**Flavobacterium johnsoniae ackA (Acetate kinase) [A5FE24]**

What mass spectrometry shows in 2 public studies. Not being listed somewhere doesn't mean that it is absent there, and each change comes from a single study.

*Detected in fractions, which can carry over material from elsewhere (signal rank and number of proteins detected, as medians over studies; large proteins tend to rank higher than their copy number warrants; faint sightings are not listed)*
• cultured cells, soluble fraction — no. 45 of 2400 (1 study)
• cultured cells, culture medium — no. 65 of 1200 (1 study)
• cultured cells, outer membrane — no. 420 of 1800 (1 study)